## Arabidopsis thaliana At5g41870 At5g41870

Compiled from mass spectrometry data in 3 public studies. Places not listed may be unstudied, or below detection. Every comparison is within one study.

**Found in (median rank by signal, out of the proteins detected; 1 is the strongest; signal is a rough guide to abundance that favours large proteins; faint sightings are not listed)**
* whole plant: no. 4700 of 10000 (1 study)
* seedling: no. 3800 of 6100 (1 study)

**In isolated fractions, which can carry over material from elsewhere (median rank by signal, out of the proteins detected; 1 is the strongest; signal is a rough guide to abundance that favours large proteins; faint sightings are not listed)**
* leaf apoplast, apoplastic fluid (Arabidopsis thaliana with Albugo candida): no. 540 of 2000 (1 study)
* leaf apoplast, apoplastic fluid (Arabidopsis thaliana with Albugo laibachii): no. 550 of 2000 (1 study)